PA2535 Probable oxidoreductase in Pseudomonas aeruginosa

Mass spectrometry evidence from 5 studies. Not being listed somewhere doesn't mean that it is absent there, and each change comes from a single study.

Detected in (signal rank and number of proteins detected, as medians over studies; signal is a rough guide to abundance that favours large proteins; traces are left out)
cultured cells  rank 1900 of 3800 (3 studies)
cultured cells (Pseudomonas aeruginosa with Pseudomonas phage WCHPA-P1)  rank 1900 of 3400 (1 study)

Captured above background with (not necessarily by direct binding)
heme probe IW39 vs DMSO, cells grown in minimal medium [probe-labelled, biotin-enriched proteins from Pseudomonas aeruginosa PAO1 cells]: 5.4× (n=4)
heme probe IW28 vs DMSO [probe-labelled, biotin-enriched proteins from Pseudomonas aeruginosa PAO1 cells]: 2.1× (n=4)